**Homo sapiens Putative disintegrin and metalloproteinase domain-containing protein 5 (ADAM5)**

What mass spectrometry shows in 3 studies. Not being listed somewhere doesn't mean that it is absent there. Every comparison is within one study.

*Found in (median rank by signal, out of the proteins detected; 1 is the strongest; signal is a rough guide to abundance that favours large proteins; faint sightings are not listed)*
saliva	rank 670 of 1000 (1 study)

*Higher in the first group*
osteogenic induction for 14 days vs growth medium (day 0), control shRNA cells — human ASC/TERT1 adipose-derived mesenchymal stem cells carrying a control shRNA vector — 1.7× (n=3)
iPSC 201B7 vs parental dermal fibroblasts — human induced pluripotent stem cells 201B7 vs human dermal fibroblasts HDF1388 in culture — quantified only in iPSC (n=3)